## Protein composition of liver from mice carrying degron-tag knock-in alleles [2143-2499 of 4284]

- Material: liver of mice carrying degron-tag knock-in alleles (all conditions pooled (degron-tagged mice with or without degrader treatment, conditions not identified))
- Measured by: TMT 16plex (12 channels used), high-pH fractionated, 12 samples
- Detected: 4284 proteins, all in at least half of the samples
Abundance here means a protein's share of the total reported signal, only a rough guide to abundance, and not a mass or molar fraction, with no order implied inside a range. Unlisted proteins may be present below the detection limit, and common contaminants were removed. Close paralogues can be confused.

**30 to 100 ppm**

| gene | protein name |
| --- | --- |
| Abca1 | Phospholipid-transporting ATPase ABCA1 |
| Abcf3 | ATP-binding cassette sub-family F member 3 |
| Abcg2 | Broad substrate specificity ATP-binding cassette transporter ABCG2 |
| Abi1 | Abl interactor 1 |
| Abraxas2 | BRISC complex subunit Abraxas 2 |
| Acbd3 | Golgi resident protein GCP60 |
| Acot2 | Acyl-coenzyme A thioesterase 2, mitochondrial |
| Acot8 | Acyl-coenzyme A thioesterase 8 |
| Acp2 | Lysosomal acid phosphatase |
| Actl6a | Actin-like protein 6A |
| Actr1a | Alpha-centractin |
| Acyp1 | Acylphosphatase-1 |
| Ada | Adenosine deaminase |
| Ado | 2-aminoethanethiol dioxygenase |
| Adrm1 | Proteasomal ubiquitin receptor ADRM1 |
| Agfg2 | Arf-GAP domain and FG repeat-containing protein 2 |
| Agk | Acylglycerol kinase, mitochondrial |
| Agpat2 | 1-acyl-sn-glycerol-3-phosphate acyltransferase beta |
| Alg5 | Dolichyl-phosphate beta-glucosyltransferase |
| Amdhd2 | N-acetylglucosamine-6-phosphate deacetylase |
| Amfr | E3 ubiquitin-protein ligase AMFR |
| Amy2a5 | Pancreatic alpha-amylase 2a5 |
| Ankfy1 | Rabankyrin-5 |
| Ankrd28 | Serine/threonine-protein phosphatase 6 regulatory ankyrin repeat subunit A |
| Anxa3 | Annexin A3 |
| Apoa2 | Apolipoprotein A-II |
| Apoa5 | Apolipoprotein A-V |
| Apol9b | Apolipoprotein L 9b |
| Arf4 | ADP-ribosylation factor 4 |
| Arfgef1 | Brefeldin A-inhibited guanine nucleotide-exchange protein 1 |
| Arhgdib | Rho GDP-dissociation inhibitor 2 |
| Arhgef1 | Rho guanine nucleotide exchange factor 1 |
| Arhgef12 | Rho guanine nucleotide exchange factor 12 |
| Arih1 | E3 ubiquitin-protein ligase ARIH1 |
| Arl3 | ADP-ribosylation factor-like protein 3 |
| Armc1 | Armadillo repeat-containing protein 1 |
| Arpc5l | Actin-related protein 2/3 complex subunit 5-like protein |
| Arsb | Arylsulfatase B |
| Aspa | Aspartoacylase |
| Aspscr1 | Tether containing UBX domain for GLUT4 |
| Asrgl1 | Isoaspartyl peptidase/L-asparaginase |
| Atp6v1e1 | V-type proton ATPase subunit E 1 |
| Atp6v1g1 | V-type proton ATPase subunit G 1 |
| Atpaf2 | ATP synthase mitochondrial F1 complex assembly factor 2 |
| Babam2 | BRISC and BRCA1-A complex member 2 |
| Baiap2l1 | BAR/IMD domain-containing adapter protein 2-like 1 |
| Banf1 | Barrier-to-autointegration factor |
| Birc6 | Dual E2 ubiquitin-conjugating enzyme/E3 ubiquitin-protein ligase BIRC6 |
| Btd | Biotinidase |
| Bub3 | Mitotic checkpoint protein BUB3 |
| C5 | Complement C5 |
| C8b | Complement component C8 beta chain |
| Capn1 | Calpain-1 catalytic subunit |
| Capns1/Capns2 | Calpain small subunit 1 |
| Carhsp1 | Calcium-regulated heat stable protein 1 |
| Ccdc22 | Coiled-coil domain-containing protein 22 |
| Ccdc25 | Coiled-coil domain-containing protein 25 |
| Ccdc93 | Coiled-coil domain-containing protein 93 |
| Cd81 | CD81 antigen |
| Cdc5l | Cell division cycle 5-like protein |
| Cdk6 | Cyclin-dependent kinase 6 |
| Cdv3 | Protein CDV3 |
| Cggbp1 | CGG triplet repeat-binding protein 1 |
| Cherp | Calcium homeostasis endoplasmic reticulum protein |
| Chmp3 | Charged multivesicular body protein 3 |
| Chmp5 | Charged multivesicular body protein 5 |
| Ckb | Creatine kinase B-type |
| Clic1 | Chloride intracellular channel protein 1 |
| Clpb | Mitochondrial disaggregase |
| Col6a5 | Collagen alpha-5(VI) chain |
| Coq8b | Atypical kinase COQ8B, mitochondrial |
| Coro1a | Coronin-1A |
| Creld1 | Protein disulfide isomerase Creld1 |
| Ctss | Cathepsin S |
| Cyfip1 | Cytoplasmic FMR1-interacting protein 1 |
| Cyp2c39 | Cytochrome P450 2C39 |
| Cyp2c40 | Cytochrome P450 2C40 |
| Cyp2c68 | Cytochrome P450, family 2, subfamily c, polypeptide 68 |
| Cyp4f13 | Cytochrome P450 CYP4F13 |
| Dag1 | Dystroglycan 1 |
| Dap3 | Small ribosomal subunit protein mS29 |
| Dcaf8 | DDB1- and CUL4-associated factor 8 |
| Des | Desmin |
| Dhodh | Dihydroorotate dehydrogenase (quinone), mitochondrial |
| Dhx29 | ATP-dependent RNA helicase DHX29 |
| Dhx36 | ATP-dependent DNA/RNA helicase DHX36 |
| Dmac1 | Distal membrane-arm assembly complex protein 1 |
| Dnajc1 | DnaJ homolog subfamily C member 1 |
| Dnajc13 | DnaJ heat shock protein family (Hsp40) member C13 |
| Dnajc8 | DnaJ homolog subfamily C member 8 |
| Dsc2 | Desmocollin-2 |
| Dusp3 | Dual specificity protein phosphatase 3 |
| Ecm1 | Extracellular matrix protein 1 |
| Eepd1 | Endonuclease/exonuclease/phosphatase family domain-containing protein 1 |
| Eif2b5 | Translation initiation factor eIF2B subunit epsilon |
| Eif2d | Eukaryotic translation initiation factor 2D |
| Emd | Emerin |
| Ergic2 | Endoplasmic reticulum-Golgi intermediate compartment protein 2 |
| Erlec1 | Endoplasmic reticulum lectin 1 |
| Esyt1 | Extended synaptotagmin-1 |
| Exoc2 | Exocyst complex component 2 |
| F11r | Junctional adhesion molecule A |
| Fam162a | Protein FAM162A |
| Fam98b | Protein FAM98B |
| Fancd2 | Fanconi anemia group D2 protein homolog |
| Farp1 | FERM, ARHGEF and pleckstrin domain-containing protein 1 |
| Fbxo6 | F-box only protein 6 |
| Fcgr2 | Low affinity immunoglobulin gamma Fc region receptor II |
| Fdft1 | Squalene synthase |
| Fgl1 | Fibrinogen-like protein 1 |
| Fhit | Bis(5'-adenosyl)-triphosphatase |
| Fkbp15 | FK506-binding protein 15 |
| Flot1 | Flotillin-1 |
| Fyco1 | FYVE and coiled-coil domain-containing protein 1 |
| Gadd45gip1 | Large ribosomal subunit protein mL64 |
| Ganc | Neutral alpha-glucosidase C |
| Gba1 | Lysosomal acid glucosylceramidase |
| Gfm2 | Ribosome-releasing factor 2, mitochondrial |
| Gjb1 | Gap junction beta-1 protein |
| Glrx5 | Glutaredoxin-related protein 5, mitochondrial |
| Gmfb | Glia maturation factor beta |
| Gmppa | Mannose-1-phosphate guanylyltransferase regulatory subunit alpha |
| Gng12 | Guanine nucleotide-binding protein G(I)/G(S)/G(O) subunit gamma-12 |
| Gprin3 | G protein-regulated inducer of neurite outgrowth 3 |
| H2az2/H2az1 | Histone H2A.V |
| Hbs1l | HBS1-like protein |
| Hccs | Holocytochrome c-type synthase |
| Herc4 | Probable E3 ubiquitin-protein ligase HERC4 |
| Hgs | Hepatocyte growth factor-regulated tyrosine kinase substrate |
| Hint3 | Adenosine 5'-monophosphoramidase HINT3 |
| Hmga1 | High mobility group protein HMG-I/HMG-Y |
| Hmgb3 | High mobility group protein B3 |
| Hmgn5 | High mobility group nucleosome-binding domain-containing protein 5 |
| Htatsf1 | 17S U2 SnRNP complex component HTATSF1 |
| Idnk | Probable gluconokinase |
| Ifi35 | Interferon-induced 35 kDa protein homolog |
| Iigp1c | Interferon inducible GTPase 1C |
| Inpp1 | Inositol polyphosphate 1-phosphatase |
| Isca2 | Iron-sulfur cluster assembly 2 homolog, mitochondrial |
| Isoc2b | Isochorismatase domain-containing protein 2B |
| Ist1 | IST1 homolog |
| Itpr2 | Inositol 1,4,5-trisphosphate-gated calcium channel ITPR2 |
| Jchain | Immunoglobulin J chain |
| Krt19 | Keratin, type I cytoskeletal 19 |
| Larp4b | La-related protein 4B |
| Lclat1 | Lysocardiolipin acyltransferase 1 |
| Lcmt1 | Leucine carboxyl methyltransferase 1 |
| Ldah | Lipid droplet-associated hydrolase |
| Lrrc57 | Leucine-rich repeat-containing protein 57 |
| Lsm6 | U6 snRNA-associated Sm-like protein LSm6 |
| Luc7l3 | Luc7-like protein 3 |
| Lyrm4 | LYR motif-containing protein 4 |
| Man1a1 | Mannosyl-oligosaccharide 1,2-alpha-mannosidase IA |
| Maoa | Amine oxidase [flavin-containing] A |
| Map2k3 | Dual specificity mitogen-activated protein kinase kinase 3 |
| Mat2b | Methionine adenosyltransferase 2 subunit beta |
| Mbl1 | Mannose-binding protein A |
| Mbp | Myelin basic protein |
| Mcrip1 | Mapk-regulated corepressor-interacting protein 1 |
| Mdp1 | Magnesium-dependent phosphatase 1 |
| Mib1 | E3 ubiquitin-protein ligase MIB1 |
| Mrpl10 | Large ribosomal subunit protein uL10m |
| Mrpl13 | Large ribosomal subunit protein uL13m |
| Mrpl17 | Large ribosomal subunit protein bL17m |
| Mrpl30 | Large ribosomal subunit protein uL30m |
| Mrpl33 | Large ribosomal subunit protein bL33m |
| Mrpl38 | Large ribosomal subunit protein mL38 |
| Mrpl50 | Large ribosomal subunit protein mL50 |
| Mrps18b | Small ribosomal subunit protein mS40 |
| Mrps22 | Small ribosomal subunit protein mS22 |
| Mrps28 | Small ribosomal subunit protein bS1m |
| Mrps7 | Small ribosomal subunit protein uS7m |
| Mtfp1 | Mitochondrial fission process protein 1 |
| Mtpap | Poly(A) RNA polymerase, mitochondrial |
| Mup21 | Major urinary protein 21 |
| Myh11 | Myosin-11 |
| Myo1d | Unconventional myosin-Id |
| Naa50 | N-alpha-acetyltransferase 50 |
| Nae1 | NEDD8-activating enzyme E1 regulatory subunit |
| Nck1 | SH2/SH3 adapter protein Nck1 |
| Ndrg1 | Protein NDRG1 |
| Nectin2 | Nectin-2 |
| Nek7 | Serine/threonine-protein kinase Nek7 |
| Nherf2 | Na(+)/H(+) exchange regulatory cofactor NHE-RF2 |
| Nif3l1 | NIF3-like protein 1 |
| Nme3 | Nucleoside diphosphate kinase 3 |
| Nmral1 | NmrA-like family domain-containing protein 1 |
| Npl | N-acetylneuraminate lyase |
| Nubpl | Iron-sulfur cluster transfer protein NUBPL |
| Nudcd2 | NudC domain-containing protein 2 |
| Nudt2 | Bis(5'-nucleosyl)-tetraphosphatase [asymmetrical] |
| Nup107 | Nuclear pore complex protein Nup107 |
| Nup210 | Nuclear pore membrane glycoprotein 210 |
| Nutf2 | Nuclear transport factor 2 |
| Ociad2 | OCIA domain-containing protein 2 |
| Odr4 | Protein odr-4 homolog |
| Ogt | UDP-N-acetylglucosamine--peptide N-acetylglucosaminyltransferase 110 kDa subunit |
| Osbpl11 | Oxysterol-binding protein-related protein 11 |
| Osbpl9 | Oxysterol-binding protein-related protein 9 |
| Oxa1l | Mitochondrial inner membrane protein OXA1L |
| P2rx4 | P2X purinoceptor 4 |
| Pafah1b2 | Platelet-activating factor acetylhydrolase IB subunit alpha2 |
| Parl | Presenilin-associated rhomboid-like protein, mitochondrial |
| Pbrm1 | Protein polybromo-1 |
| Pcna | Proliferating cell nuclear antigen |
| Pex11a | Peroxisomal membrane protein 11A |
| Pex14 | Peroxisomal membrane protein PEX14 |
| Pfdn4 | Prefoldin subunit 4 |
| Pfdn5 | Prefoldin subunit 5 |
| Pfdn6 | Prefoldin subunit 6 |
| Pgrmc2 | Membrane-associated progesterone receptor component 2 |
| Phf5a | PHD finger-like domain-containing protein 5A |
| Phpt1 | 14 kDa phosphohistidine phosphatase |
| Pin4 | Peptidyl-prolyl cis-trans isomerase NIMA-interacting 4 |
| Pisd | Phosphatidylserine decarboxylase proenzyme, mitochondrial |
| Pla2g15 | Lysosomal phospholipase A and acyltransferase |
| Pld4 | 5'-3' exonuclease PLD4 |
| Pnkp | Bifunctional polynucleotide phosphatase/kinase |
| Polr2a | DNA-directed RNA polymerase II subunit RPB1 |
| Pon2 | Serum paraoxonase/arylesterase 2 |
| Ppih | Peptidyl-prolyl cis-trans isomerase H |
| Ppip5k2 | Inositol hexakisphosphate and diphosphoinositol-pentakisphosphate kinase 2 |
| Ppm1f | Protein phosphatase 1F |
| Ppp2r2a | Serine/threonine-protein phosphatase 2A 55 kDa regulatory subunit B alpha isoform |
| Ppp2r5e | Serine/threonine-protein phosphatase 2A 56 kDa regulatory subunit epsilon isoform |
| Ppp4c | Serine/threonine-protein phosphatase 4 catalytic subunit |
| Prkaa2 | 5'-AMP-activated protein kinase catalytic subunit alpha-2 |
| Prkag1 | 5'-AMP-activated protein kinase subunit gamma-1 |
| Prmt1 | Protein arginine N-methyltransferase 1 |
| Prorsd1 | Prolyl-tRNA synthetase associated domain-containing protein 1 |
| Prpf4 | U4/U6 small nuclear ribonucleoprotein Prp4 |
| Prpf6 | Pre-mRNA-processing factor 6 |
| Psmb10 | Proteasome subunit beta type-10 |
| Psmb7 | Proteasome subunit beta type-7 |
| Psmd9 | 26S proteasome non-ATPase regulatory subunit 9 |
| Psme3 | Proteasome activator complex subunit 3 |
| Ptbp3 | Polypyrimidine tract-binding protein 3 |
| Pten | Phosphatidylinositol 3,4,5-trisphosphate 3-phosphatase and dual-specificity protein phosphatase PTEN |
| Ptgs1 | Prostaglandin G/H synthase 1 |
| Ptprf | Receptor-type tyrosine-protein phosphatase F |
| Pxmp4 | Peroxisomal membrane protein 4 |
| Pxn | Paxillin |
| Pym1 | Partner of Y14 and mago |
| Q8WUR0 | Protein C19orf12 homolog |
| Qki | KH domain-containing RNA-binding protein QKI |
| Rabgap1l/Rabgap1 | Rab GTPase-activating protein 1-like |
| Rad23a | UV excision repair protein RAD23 homolog A |
| Rap1a | Ras-related protein Rap-1A |
| Rap1gds1 | Rap1 GTPase-GDP dissociation stimulator 1 |
| Rap2c | Ras-related protein Rap-2c |
| Rbm12 | RNA-binding protein 12 |
| Rbm17 | Splicing factor 45 |
| Reep6 | Receptor expression-enhancing protein 6 |
| Rexo4 | RNA exonuclease 4 |
| Rilp | Rab-interacting lysosomal protein |
| Ripk1 | Receptor-interacting serine/threonine-protein kinase 1 |
| Rnps1 | RNA-binding protein with serine-rich domain 1 |
| Rpl29 | Large ribosomal subunit protein eL29 |
| Rufy3 | Protein RUFY3 |
| Sars2 | Serine--tRNA ligase, mitochondrial |
| Scarb1 | Scavenger receptor class B member 1 |
| Sco2 | Protein SCO2 homolog, mitochondrial |
| Sel1l | Protein sel-1 homolog 1 |
| Serping1 | Plasma protease C1 inhibitor |
| Setd3 | Actin-histidine N-methyltransferase |
| Sf3a2 | Splicing factor 3A subunit 2 |
| Sf3b5 | Splicing factor 3B subunit 5 |
| Sf3b6 | Splicing factor 3B subunit 6 |
| Sfxn5 | Sideroflexin-5 |
| Sgta | Small glutamine-rich tetratricopeptide repeat-containing protein alpha |
| Sh3gl1 | Endophilin-A2 |
| Sirt3 | NAD-dependent protein deacetylase sirtuin-3 |
| Slc22a1 | Solute carrier family 22 member 1 |
| Slco2b1 | Solute carrier organic anion transporter family member 2B1 |
| Slirp | SRA stem-loop-interacting RNA-binding protein, mitochondrial |
| Smarcc2 | SWI/SNF complex subunit SMARCC2 |
| Smu1 | WD40 repeat-containing protein SMU1 |
| Snap23 | Synaptosomal-associated protein 23 |
| Snap29 | Synaptosomal-associated protein 29 |
| Snap47 | Synaptosomal-associated protein 47 |
| Snrpa1 | U2 small nuclear ribonucleoprotein A' |
| Snrpb/Snrpn | Small nuclear ribonucleoprotein-associated protein B |
| Snrpb2 | U2 small nuclear ribonucleoprotein B'' |
| Snrpd3 | Small nuclear ribonucleoprotein Sm D3 |
| Snrpf | Small nuclear ribonucleoprotein F |
| Snx27 | Sorting nexin-27 |
| Snx4 | Sorting nexin-4 |
| Snx9 | Sorting nexin-9 |
| Sod3 | Extracellular superoxide dismutase [Cu-Zn] |
| Spcs3 | Signal peptidase complex subunit 3 |
| Spg7 | Mitochondrial inner membrane m-AAA protease component paraplegin |
| Sqstm1 | Sequestosome-1 |
| Sra1 | Steroid receptor RNA activator 1 |
| Srp9 | Signal recognition particle 9 kDa protein |
| Srr | Serine racemase |
| Srsf6 | Serine/arginine-rich splicing factor 6 |
| Srsf7 | Serine/arginine-rich splicing factor 7 |
| Ssrp1 | FACT complex subunit SSRP1 |
| Stab1 | Stabilin-1 |
| Steap3 | Metalloreductase STEAP3 |
| Stom | Stomatin |
| Stub1 | E3 ubiquitin-protein ligase CHIP |
| Stx12 | Syntaxin-12 |
| Stxbp2 | Syntaxin-binding protein 2 |
| Stxbp3 | Syntaxin-binding protein 3 |
| Supt6h | Transcription elongation factor SPT6 |
| Svil | Supervillin |
| Sypl1 | Synaptophysin-like protein 1 |
| Tars2 | Threonine--tRNA ligase, mitochondrial |
| Tatdn1 | Deoxyribonuclease TATDN1 |
| Tbc1d15 | TBC1 domain family member 15 |
| Tbc1d22a | TBC1 domain family member 22A |
| Tbca | Tubulin-specific chaperone A |
| Tbl1x/Tbl1xr1 | F-box-like/WD repeat-containing protein TBL1X |
| Tfg | TFG protein |
| Tfr2 | Transferrin receptor protein 2 |
| Them7 | Novel Thioesterase superfamily domain and Saposin A-type domain containing protein (0610012H03Rik) |
| Timm29 | Mitochondrial import inner membrane translocase subunit Tim29 |
| Timm8b | Mitochondrial import inner membrane translocase subunit Tim8 B |
| Tm9sf4 | Transmembrane 9 superfamily member 4 |
| Tmed4 | Transmembrane emp24 domain-containing protein 4 |
| Tmem205 | Transmembrane protein 205 |
| Tmem87a | Transmembrane protein 87A |
| Tom1 | Target of Myb1 membrane trafficking protein |
| Tor1a | Torsin-1A |
| Tpd52 | Tumor protein D52 |
| Tpk1 | Thiamine pyrophosphokinase 1 |
| Trappc13 | Trafficking protein particle complex subunit 13 |
| Tsn | Translin |
| Tysnd1 | Peroxisomal leader peptide-processing protease |
| Uba5 | Ubiquitin-like modifier-activating enzyme 5 |
| Uba6 | Ubiquitin-like modifier-activating enzyme 6 |
| Ubap2l | Ubiquitin-associated protein 2-like |
| Ube2b | Ubiquitin-conjugating enzyme E2 B |
| Ube2j1 | Ubiquitin-conjugating enzyme E2 J1 |
| Ube2z | Ubiquitin-conjugating enzyme E2 Z |
| Ube3a | Ubiquitin-protein ligase E3A |
| Ube3c | Ubiquitin-protein ligase E3C |
| Ufsp2 | Ufm1-specific protease 2 |
| Ugt1a5 | UDP-glucuronosyltransferase |
| Uqcrh | Cytochrome b-c1 complex subunit 6, mitochondrial |
| Usp7 | Ubiquitin carboxyl-terminal hydrolase 7 |
| Vamp8 | Vesicle-associated membrane protein 8 |
| Vasp | Vasodilator-stimulated phosphoprotein |
| Vav2 | Guanine nucleotide exchange factor VAV2 |
| Vbp1 | Prefoldin subunit 3 |
| Vps25 | Vacuolar protein-sorting-associated protein 25 |
| Vps29 | Vacuolar protein sorting-associated protein 29 |
| Vps36 | Vacuolar protein-sorting-associated protein 36 |
| Washc5 | WASH complex subunit 5 |
| Wasl | Actin nucleation-promoting factor WASL |
| Wbp2 | WW domain-binding protein 2 |
| Xpnpep3 | Xaa-Pro aminopeptidase 3 |
| Yap1 | Transcriptional coactivator YAP1 |
| Ykt6 | Synaptobrevin homolog YKT6 |
| Zfand6 | AN1-type zinc finger protein 6 |
| Znf638 | Zinc finger protein 638 |